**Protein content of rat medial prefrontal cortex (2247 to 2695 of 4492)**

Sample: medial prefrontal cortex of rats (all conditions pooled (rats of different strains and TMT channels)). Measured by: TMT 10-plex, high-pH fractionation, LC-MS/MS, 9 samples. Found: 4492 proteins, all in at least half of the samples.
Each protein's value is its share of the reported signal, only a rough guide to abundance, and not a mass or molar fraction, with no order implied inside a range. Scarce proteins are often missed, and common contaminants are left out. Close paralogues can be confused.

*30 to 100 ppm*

| Gene | Description |
| --- | --- |
| A0A0G2JZD1 |  |
| A0A0G2K1N9 |  |
| A0A0G2K226 |  |
| A0A1B0GWY3 |  |
| Aacs | Acetoacetyl-CoA synthetase |
| Aamp | Angio-associated, migratory cell protein |
| Abcb7 | Iron-sulfur clusters transporter ABCB7, mitochondrial |
| Abcb8 | Mitochondrial potassium channel ATP-binding subunit |
| Abcf1 | ATP-binding cassette sub-family F member 1 |
| Abcf3 | ATP-binding cassette sub-family F member 3 |
| Abi2 | Abl-interactor 2 |
| Acap2 | Arf-GAP with coiled-coil, ANK repeat and PH domain-containing protein 2 |
| Acin1 | Apoptotic chromatin condensation inducer in the nucleus |
| Acot8 | Acyl-coenzyme A thioesterase 8 |
| Acsl4 | Long-chain-fatty-acid--CoA ligase 4 |
| Actr3b | Actin related protein 3B |
| Acyp1 | Acylphosphatase |
| Adam11 | ADAM metallopeptidase domain 11 |
| Adcy5 | Adenylate cyclase type 5 |
| Ago1 | Protein argonaute |
| Agtpbp1 | Cytosolic carboxypeptidase 1 |
| Akap10 | A-kinase anchoring protein 10 |
| Akap7 | A-kinase anchor protein 7 isoforms delta and gamma |
| Ankfy1 | Rabankyrin-5 |
| Ap1s1 |  |
| Aplp1 | Amyloid beta precursor like protein 1 |
| Apmap | Adipocyte plasma membrane-associated protein |
| Apoc2 | Apolipoprotein C-II |
| Arfgap3 | ADP-ribosylation factor GTPase-activating protein 3 |
| Arglu1 | Arginine and glutamate-rich protein 1 |
| Arhgap23 | Rho GTPase activating protein 23 |
| Arhgap25 | Rho GTPase activating protein 25 |
| Armc6 | Armadillo repeat containing 6 |
| Armc8 | Armadillo repeat-containing protein 8 |
| Arpc5 | Actin-related protein 2/3 complex subunit 5 |
| Arpp21 | cAMP regulated phosphoprotein 21 |
| Arsa | Arylsulfatase A |
| Arsb | Arylsulfatase B |
| Arvcf | Splicing regulator ARVCF |
| Asah1 | Acid ceramidase |
| Ass1 | Argininosuccinate synthase |
| Atp5mk | ATP synthase F(0) complex subunit k, mitochondrial |
| Atpaf1 | ATP synthase mitochondrial F1 complex assembly factor 1 |
| Borcs5 | BLOC-1-related complex subunit 5 |
| Bub3 | BUB3 mitotic checkpoint protein |
| C1qtnf4 |  |
| Calu | Calumenin |
| Capza1 | F-actin-capping protein subunit alpha-1 |
| Caskin2 | Caskin-2 |
| Cavin1 | Caveolae-associated protein 1 |
| Cbr1 | Carbonyl reductase [NADPH] 1 |
| Ccar1 | Cell division cycle and apoptosis regulator protein 1 |
| Ccdc136 | Coiled-coil domain containing 136 |
| Ccdc51 | Mitochondrial potassium channel |
| Ccdc88a | Coiled coil domain containing 88A |
| Ccsap |  |
| Cd34 | CD34 antigen isoform 2 |
| Cdc42bpa | Serine/threonine-protein kinase MRCK alpha |
| Cdc42ep4 | CDC42 effector protein 4 |
| Cdh10 | Cadherin 10 |
| Cdk14 | Cyclin-dependent kinase 14 |
| Cds2 | Phosphatidate cytidylyltransferase 2 |
| Celsr2 | Cadherin EGF LAG seven-pass G-type receptor 2 |
| Cetn2 | Centrin 2 |
| Chd4 | Chromodomain-helicase-DNA-binding protein 4 |
| Cherp | Calcium homeostasis endoplasmic reticulum protein |
| Chgb | Secretogranin-1 |
| Chmp2b | Charged multivesicular body protein 2B |
| Cisd2 | CDGSH iron sulfur domain 2 |
| Clec2l | C-type lectin domain family 2 member L |
| Clic4 | Chloride intracellular channel protein 4 |
| Clpp | ATP-dependent Clp protease proteolytic subunit |
| Clybl | Citramalyl-CoA lyase, mitochondrial |
| Cmc4 | C-X9-C motif containing 4 |
| Cnn3 | Calponin-3 |
| Cnnm1 | Metal transporter |
| Cnpy2 | Canopy FGF signaling regulator 2 |
| Cntn4 | Contactin-4 |
| Col4a1 | Collagen type IV alpha 1 chain |
| Col6a2 | Collagen type VI alpha 2 chain |
| Copg2 | Coatomer subunit gamma-2 |
| Cox7a2 | Cytochrome c oxidase subunit 7A2, mitochondrial |
| Cpe | Carboxypeptidase E |
| Cpm |  |
| Cpne4 | Copine-4 |
| Cpne7 | Copine-7 |
| Cpsf7 | Cleavage and polyadenylation specificity factor subunit 7 |
| Crkl | Crk-like protein |
| Crtac1 | Cartilage acidic protein 1 |
| Cryzl1 | Crystallin zeta like 1 |
| Csad | Cysteine sulfinic acid decarboxylase |
| Csk | Tyrosine-protein kinase CSK |
| Csnk1e | non-specific serine/threonine protein kinase |
| Csnk1g1 | Casein kinase I isoform gamma-1 |
| Cstb | Cystatin-B |
| Cul4a | Cullin-4A |
| Cwc15 | Spliceosome-associated protein CWC15 homolog |
| Cxadr | Coxsackievirus and adenovirus receptor homolog |
| Cyb5b | Cytochrome b5 type B |
| Cyb5r1 | NADH-cytochrome b5 reductase 1 |
| Cyth2 | Cytohesin-2 |
| Ddi2 | DNA-damage inducible protein 2 |
| Dek | Protein DEK |
| Dennd10 | DENN domain containing 10 |
| Dennd5b | DENN domain containing 5B |
| Dgkz | Diacylglycerol kinase zeta |
| Dhtkd1 | 2-oxoadipate dehydrogenase complex component E1 |
| Diaph1 | Protein diaphanous homolog 1 |
| Dmd | Dystrophin |
| Dmxl1 | DmX-like protein 1 |
| Dnajc10 | DnaJ homolog subfamily C member 10 |
| Dnajc2 | DnaJ homolog subfamily C member 2 |
| Dock4 | Dedicator of cytokinesis protein 4 |
| Dpp8 |  |
| Drg1 | Developmentally-regulated GTP-binding protein 1 |
| Dvl1 | Segment polarity protein dishevelled homolog DVL-1 |
| Ech1 | Delta(3,5)-Delta(2,4)-dienoyl-CoA isomerase, mitochondrial |
| Ecpas | Ecm29 proteasome adaptor and scaffold |
| Edc4 | Enhancer of mRNA-decapping protein 4 |
| Eef1e1 |  |
| Efnb2 |  |
| Egfr | Receptor protein-tyrosine kinase |
| Ehbp1 | EH domain binding protein 1 |
| Eif1 | Eukaryotic translation initiation factor 1 |
| Eif3e | Eukaryotic translation initiation factor 3 subunit E |
| Eif5 | Eukaryotic translation initiation factor 5 |
| Elavl2 | ELAV-like protein 2 |
| Elmod1 | ELMO domain containing 1 |
| Eloc | Elongin-C |
| Emb | Embigin |
| Emc2 | ER membrane protein complex subunit 2 |
| Emd | Emerin |
| Endog |  |
| Eny2 | Transcription and mRNA export factor ENY2 |
| Eps15 | Epidermal growth factor receptor pathway substrate 15 |
| Ergic1 | Endoplasmic reticulum-Golgi intermediate compartment protein |
| Erlin1 | Erlin-1 |
| Ewsr1 | RNA-binding protein EWS |
| Exoc6 | Exocyst complex component 6 |
| F2 | Prothrombin |
| Faah | Fatty-acid amide hydrolase 1 |
| Faf1 | FAS-associated factor 1 |
| Fam131b | Protein FAM131B |
| Fbll1 | Fibrillarin-like 1 |
| Fbxl20 | F-box/LRR-repeat protein 20 |
| Fbxo3 | F-box only protein 3 |
| Fech | Ferrochelatase |
| Fetub | Fetuin-B |
| Fhl1 | Four and a half LIM domains protein 1 |
| Flii | Protein flightless-1 homolog |
| Fn1 | Fibronectin |
| Fsd1 | Fibronectin type III and SPRY domain-containing protein 1 |
| G3bp2 | Ras GTPase-activating protein-binding protein 2 |
| Gale | UDP-glucose 4-epimerase |
| Galm | Galactose mutarotase |
| Gc | Vitamin D-binding protein |
| Gclm | Glutamate--cysteine ligase regulatory subunit |
| Gdpd1 | Lysophospholipase D GDPD1 |
| Glyctk | Glycerate kinase |
| Gnb4 | Guanine nucleotide-binding protein subunit beta-4 |
| Gng5 | Guanine nucleotide-binding protein G(I)/G(S)/G(O) subunit gamma-5 |
| Gnl1 | Guanine nucleotide-binding protein-like 1 |
| Grin2a | Glutamate receptor ionotropic, NMDA 2A |
| Grm4 | Metabotropic glutamate receptor 4 |
| Gsr | Glutathione reductase |
| Gsta4 | Glutathione S-transferase alpha-4 |
| Gsta6 | Glutathione S-transferase A6 |
| Gstm4 | Glutathione S-transferase Mu 4 |
| Gtpbp1 | GTP-binding protein 1 |
| Gyg1 | Glycogenin-1 |
| H1-0 | Histone H1.0 |
| Hacd3 | Very-long-chain (3R)-3-hydroxyacyl-CoA dehydratase |
| Hars2 | histidine--tRNA ligase |
| Hddc2 | 5'-deoxynucleotidase HDDC2 |
| Hdgfl2 | Hepatoma-derived growth factor-related protein 2 |
| Hdhd3 |  |
| Hebp1 | Heme-binding protein 1 |
| Herc4 | Probable E3 ubiquitin-protein ligase HERC4 |
| Hexa | Beta-hexosaminidase subunit alpha |
| Hint2 | Histidine triad nucleotide binding protein 2 |
| Hmga1 | High mobility group protein HMG-I/HMG-Y |
| Hnrnpll | Heterogeneous nuclear ribonucleoprotein L-like |
| Homer2 | Homer protein homolog 2 |
| Hpcal1 | Hippocalcin-like protein 1 |
| Hrg | Histidine-rich glycoprotein |
| Ide | Insulin-degrading enzyme |
| Ik | Protein Red |
| Il1rapl1 | Interleukin-1 receptor accessory protein-like 1 |
| Ildr2 | Immunoglobulin-like domain containing receptor 2 |
| Impdh2 | Inosine-5'-monophosphate dehydrogenase 2 |
| Inf2 | Inverted formin-2 |
| Inpp1 |  |
| Inpp5k | Inositol polyphosphate-5-phosphatase K |
| Ipcef1 | Interactor protein for cytohesin exchange factors 1 |
| Isoc1 | Isochorismatase domain-containing protein 1 |
| Ist1 | IST1 homolog |
| Itga6 | Integrin subunit alpha 6 |
| Itm2b | Integral membrane protein 2B |
| Jakmip2 | Janus kinase and microtubule interacting protein 2 |
| Jph3 | Junctophilin |
| Kazn | Kazrin |
| Kctd10/Tnfaip1 | BTB/POZ domain-containing adapter for CUL3-mediated RhoA degradation protein 3 |
| Kctd4 | Potassium channel tetramerization domain containing 4 |
| Khdrbs3 | KH domain-containing, RNA-binding, signal transduction-associated protein 3 |
| Kiaa1671 | KIAA1671 homolog |
| Kif21b | Kinesin-like protein KIF21B |
| Kif3a | Kinesin-like protein |
| Kif5a | Kinesin heavy chain isoform 5A |
| Kpna1/Kpna5 | Importin subunit alpha-5 |
| Lactb2 | Endoribonuclease LACTB2 |
| Lclat1 | Lysocardiolipin acyltransferase 1 |
| Lgalsl | Galectin |
| Lrba | Lipopolysaccharide-responsive and beige-like anchor protein |
| Lsm14a | LSM14A mRNA processing body assembly factor |
| Lsm2 | LSM2 homolog, U6 small nuclear RNA and mRNA degradation associated |
| Luc7l |  |
| Luc7l3 | Luc7-like protein |
| Map1 | T-kininogen 1 |
| Map2k7 | Dual specificity mitogen-activated protein kinase kinase 7 |
| Map4k3 | Mitogen-activated protein kinase kinase kinase kinase 3 |
| Matk | Megakaryocyte-associated tyrosine-protein kinase |
| Mavs | Mitochondrial antiviral-signaling protein |
| Mecp2 | Methyl-CpG-binding protein 2 |
| Mesd | LRP chaperone MESD |
| Metap1 | Methionine aminopeptidase 1 |
| Mia3 | MIA SH3 domain ER export factor 3 |
| Mief1 | Mitochondrial dynamics protein MID51 |
| Mlec | Malectin |
| Mob2 | MOB kinase activator 2 |
| Mob4 | MOB-like protein phocein |
| Mogs | Mannosyl-oligosaccharide glucosidase |
| Mrps22 | Mitochondrial ribosomal protein S22 |
| Mrps5 | Small ribosomal subunit protein uS5m |
| Mtap | S-methyl-5-thioadenosine phosphorylase |
| Mtmr2 | Phosphatidylinositol-3,5-bisphosphate 3-phosphatase MTMR2 |
| Mxra7 | Matrix remodeling associated 7 |
| Myadm | Myeloid-associated differentiation marker |
| Myg1 | MYG1 exonuclease |
| Myl12b/Rlc-a | Myosin regulatory light chain 12B |
| Nav1 | Neuron navigator 1 |
| Naxd | ATP-dependent (S)-NAD(P)H-hydrate dehydratase |
| Ndufb4 | NADH dehydrogenase [ubiquinone] 1 beta subcomplex subunit 4 |
| Nfs1 | Cysteine desulfurase |
| Nid1 | Nidogen 1 |
| Nipsnap1 | Nipsnap homolog 1 |
| Nit2 | Omega-amidase NIT2 |
| Nkiras1 | NFKB inhibitor interacting Ras-like 1 |
| Nmral1 | NmrA-like family domain-containing protein 1 |
| Nmt2 | Glycylpeptide N-tetradecanoyltransferase |
| Nomo1 | Nodal modulator 1 |
| Nop56 | Nucleolar protein 56 |
| Nrgn | Neurogranin |
| Nrxn2 | Neurexin-2 |
| Ntrk3 | NT-3 growth factor receptor |
| Nudcd2 | NudC domain-containing protein 2 |
| Nudt16 | U8 snoRNA-decapping enzyme |
| Nudt5 | ADP-sugar pyrophosphatase |
| Nudt9 | ADP-ribose pyrophosphatase, mitochondrial |
| Numb | Protein numb homolog |
| Nutf2 | Nuclear transport factor 2 |
| Nyap2 | Neuronal tyrosine-phosphorylated phosphoinositide-3-kinase adaptor 2 |
| Osbpl9 | Oxysterol-binding protein |
| Osgep | tRNA N6-adenosine threonylcarbamoyltransferase |
| P20767 | Ig lambda-2 chain C region |
| Pabpn1 | Polyadenylate-binding protein 2 |
| Pacsin3 | Protein kinase C and casein kinase substrate in neurons 3 |
| Padi2 | Protein-arginine deiminase type-2 |
| Pam | Peptidylglycine alpha-amidating monooxygenase |
| Pbdc1 | Polysaccharide biosynthesis domain containing 1 |
| Pcbp4 |  |
| Pcdh7 |  |
| Pcna | Proliferating cell nuclear antigen |
| Pcyox1l | Pcyox1l protein |
| Pdlim4 | PDZ and LIM domain protein 4 |
| Pdxp | Chronophin |
| Pef1 | Peflin |
| Pet112l | Glutamyl-tRNA(Gln) amidotransferase subunit B, mitochondrial |
| Pex5l | PEX5-related protein |
| Pfdn2 | Prefoldin subunit 2 |
| Pfkfb2 | 6-phosphofructo-2-kinase/fructose-2,6-bisphosphatase 2 |
| Pgp | Glycerol-3-phosphate phosphatase |
| Phaf1 | Phagosome assembly factor 1 |
| Phkb | Phosphorylase b kinase regulatory subunit |
| Pick1 | PRKCA-binding protein |
| Pik3ca | Phosphatidylinositol 4,5-bisphosphate 3-kinase catalytic subunit alpha isoform |
| Pin1 | Peptidyl-prolyl cis-trans isomerase |
| Pitpnm3 | Membrane-associated phosphatidylinositol transfer protein 3 |
| Pkp4 | Plakophilin 4 |
| Plch2 | Phosphoinositide phospholipase C |
| Plrg1 | Pleiotropic regulator 1 |
| Plscr3 | Phospholipid scramblase 3 |
| Plxnd1 | Plexin-D1 |
| Pnma8b | PNMA family member 8B |
| Ppp1r1a | Protein phosphatase 1 regulatory subunit 1A |
| Ppp1r2 | Protein phosphatase inhibitor 2 |
| Ppp2r2d | Serine/threonine-protein phosphatase 2A 55 kDa regulatory subunit B delta isoform |
| Ppp2r5a | Serine/threonine-protein phosphatase 2A 56 kDa regulatory subunit |
| Ppp2r5e | Serine/threonine-protein phosphatase 2A 56 kDa regulatory subunit |
| Ppp6r1 |  |
| Ppp6r2 | Protein phosphatase 6, regulatory subunit 2 |
| Ppp6r3 | Protein phosphatase 6, regulatory subunit 3 |
| Prkaa1 | 5'-AMP-activated protein kinase catalytic subunit alpha-1 |
| Prkg2 | cGMP-dependent protein kinase 2 |
| Prmt5 | Protein arginine N-methyltransferase 5 |
| Prpsap1 | Phosphoribosyl pyrophosphate synthase-associated protein 1 |
| Prrt2 | Proline-rich transmembrane protein 2 |
| Prune1 | Exopolyphosphatase PRUNE1 |
| Psmb4 | Proteasome subunit beta type-4 |
| Psmd7 | Proteasome 26S subunit, non-ATPase 7 |
| Psme1 | Proteasome activator complex subunit 1 |
| Psmf1 | Proteasome inhibitor PI31 subunit |
| Psph | Phosphoserine phosphatase |
| Ptgfrn | Prostaglandin F2 receptor negative regulator |
| Ptpn1 | Tyrosine-protein phosphatase non-receptor type 1 |
| Ptpn9 | Tyrosine-protein phosphatase non-receptor type 9 |
| Ptpre | Receptor-type tyrosine-protein phosphatase epsilon |
| Ptprn2 | Receptor-type tyrosine-protein phosphatase N2 |
| Pycr2 | Pyrroline-5-carboxylate reductase 2 |
| Q5U2Q3 | Ester hydrolase C11orf54 homolog |
| Rab11fip2 | Rab11 family-interacting protein 2 |
| Rab13 | Ras-related protein Rab-13 |
| Rab27b | Ras-related protein Rab-27B |
| Rab31 | Ras-related protein Rab-31 |
| Rab4a | Ras-related protein Rab-4A |
| Rab5c | small monomeric GTPase |
| Ranbp2 | E3 SUMO-protein ligase RanBP2 |
| Rasa1 | Ras GTPase-activating protein 1 |
| Rb1cc1 | RB1-inducible coiled-coil protein 1 |
| Rbbp4 | RB binding protein 4, chromatin remodeling factor like 1 |
| Rbm8a | RNA-binding protein 8A |
| Reep2 | Receptor expression-enhancing protein |
| Rftn2 | Raftlin family member 2 |
| Rhot1 | Mitochondrial Rho GTPase |
| Ric8a | Chaperone Ric-8A |
| Rmdn3 | Regulator of microtubule dynamics protein 3 |
| Rnmt | mRNA cap guanine-N(7) methyltransferase |
| Rpl35 | Large ribosomal subunit protein uL29 |
| Rps13 | Small ribosomal subunit protein uS15 |
| Rps14 | Small ribosomal subunit protein uS11 |
| Rps21 | Small ribosomal subunit protein eS21 |
| Rps6ka5 | non-specific serine/threonine protein kinase |
| Rragc | Ras-related GTP-binding protein |
| S1pr1 | Sphingosine 1-phosphate receptor 1 |
| Scg3 | Secretogranin-3 |
| Scrg1 | Scrapie-responsive protein 1 |
| Scrn3 | Secernin 3 |
| Scyl2 | SCY1-like protein 2 |
| Sdc4 | Syndecan-4 |
| Sdf2 | Stromal cell derived factor 2 |
| Sec16a | Protein transport protein sec16 |
| Sec61a2 | SEC61 translocon subunit alpha 2 |
| Sestd1 | SEC14 domain and spectrin repeat-containing protein 1 |
| Set | Protein SET |
| Setd3 | Actin-histidine N-methyltransferase |
| Sez6l | Seizure 6-like protein |
| Sgsm1 | Small G protein signaling modulator 1 |
| Sh2b1 | SH2B adapter protein 1 |
| Sh3kbp1 | SH3 domain-containing kinase-binding protein 1 |
| Shc3 | SHC-transforming protein 3 |
| Slc17a6 | Vesicular glutamate transporter 2 |
| Slc20a2 | Sodium-dependent phosphate transporter 2 |
| Slc22a17 | Solute carrier family 22 member 17 |
| Slc22a23 | Solute carrier family 22 member 23 |
| Slc25a10 | Mitochondrial dicarboxylate carrier |
| Slc9a6 | Sodium/hydrogen exchanger 6 |
| Slitrk1 | SLIT and NTRK-like family, member 1 |
| Smap2 | Smap2 protein |
| Smc3 | Structural maintenance of chromosomes protein |
| Smcr8 | SMCR8-C9orf72 complex subunit |
| Smpd3 | Sphingomyelin phosphodiesterase 3 |
| Snap23 | Synaptosomal-associated protein 23 |
| Snap29 | Synaptosomal-associated protein 29 |
| Snrpb/Snrpn | Small nuclear ribonucleoprotein-associated protein B |
| Sparcl1 | SPARC-like protein 1 |
| Spcs2 | Signal peptidase complex subunit 2 |
| Spcs3 | Signal peptidase complex subunit 3 |
| Spg7 | Mitochondrial inner membrane m-AAA protease component paraplegin |
| Spire1 | Spire-type actin nucleation factor 1 |
| Spryd4 | SPRY domain-containing protein 4 |
| Spta1 | Spectrin alpha chain, erythrocytic 1 |
| Srp54 | Signal recognition particle subunit SRP54 |
| Srp68 | Signal recognition particle subunit SRP68 |
| Srsf6 | Serine/arginine-rich splicing factor 6 |
| Stk32c | Serine/threonine-protein kinase 32C |
| Stoml2 | Stomatin-like protein 2, mitochondrial |
| Strbp | Spermatid perinuclear RNA-binding protein |
| Stx16 | Syntaxin 16 |
| Sub1 | Activated RNA polymerase II transcriptional coactivator p15 |
| Suox | Sulfite oxidase, mitochondrial |
| Syn3 | Synapsin-3 |
| Syngr3 | Synaptogyrin 3 |
| Syt17 | Synaptotagmin-17 |
| Syt7 | Synaptotagmin-7 |
| Tamm41 | Phosphatidate cytidylyltransferase, mitochondrial |
| Tars3 | threonine--tRNA ligase |
| Tbca | Tubulin-specific chaperone A |
| Tbce | Tubulin-specific chaperone E |
| Tenm2 | Teneurin-2 |
| Thsd7a | Thrombospondin type-1 domain-containing protein 7A |
| Thtpa | Thiamine-triphosphatase |
| Thy1 | Thy-1 membrane glycoprotein |
| Tiam2 | TIAM Rac1 associated GEF 2 |
| Tmem132b | Transmembrane protein 132B |
| Tmx3 | Protein disulfide-isomerase TMX3 |
| Tnpo1 | Transportin-1 |
| Tns1 | Tensin 1 |
| Tom1 | Target of myb1 homolog (Chicken) |
| Top1 | DNA topoisomerase 1 |
| Tp53bp1 | TP53-binding protein 1 |
| Tpm2 | Tropomyosin beta chain |
| Trappc14 | Trafficking protein particle complex subunit 14 |
| Trappc8 | Trafficking protein particle complex subunit 8 |
| Trappc9 | Trafficking protein particle complex subunit 9 |
| Trim3 | Tripartite motif-containing protein 3 |
| Trmt1 | tRNA (guanine(26)-N(2))-dimethyltransferase |
| Tspan8 | Tetraspanin |
| Ttc9 | Tetratricopeptide repeat domain 9 |
| Tub | Tubby protein homolog |
| Tuba8 | Tubulin alpha-8 chain |
| Tubg1 | Tubulin gamma-1 chain |
| Txndc17 | Thioredoxin domain-containing protein 17 |
| Txndc5 | Thioredoxin domain-containing protein 5 |
| Uap1 | UDP-N-acetylglucosamine pyrophosphorylase 1 |
| Ube2d2/Ube2d3 | Ubiquitin-conjugating enzyme E2 D2 |
| Ube2j1 | Ubiquitin-conjugating enzyme E2, J1 |
| Ube2z | Ubiquitin-conjugating enzyme E2 Z |
| Ubfd1 | Ubiquitin domain-containing protein UBFD1 |
| Uck1 | Uridine-cytidine kinase |
| Ufd1 | Ubiquitin recognition factor in ER-associated degradation protein 1 |
| Uqcc1 | Ubiquinol-cytochrome c reductase complex assembly factor 1 |
| Uqcc2 | Ubiquinol-cytochrome-c reductase complex assembly factor 2 |
| Usp10 | Ubiquitin carboxyl-terminal hydrolase 10 |
| Usp11 | Ubiquitin carboxyl-terminal hydrolase 11 |
| Usp32 | Ubiquitin carboxyl-terminal hydrolase |
| Vamp2 | Vesicle-associated membrane protein 2 |
| Vat1 | Synaptic vesicle membrane protein VAT-1 homolog |
| Vcam1 | Vascular cell adhesion protein 1 |
| Vps13d | Vacuolar protein sorting 13 homolog D |
| Vps16 |  |
| Wdr45 | WD repeat domain phosphoinositide-interacting protein 4 |
| Wipi2 | WD repeat domain phosphoinositide-interacting protein 2 |
| Yjefn3 | YjeF N-terminal domain containing 3 |
| Ylpm1 | YLP motif-containing protein 1 |
| Zc3h15 | Zinc finger CCCH domain-containing protein 15 |
| Zc3h6 | Zinc finger CCCH type containing 6 |
| Zfyve1 | Zinc finger FYVE domain-containing protein 1 |
| Zmym3 | Zinc finger MYM-type containing 3 |
| Znf365 | Protein ZNF365 |
| Znrd2 | Zinc ribbon domain containing 2 |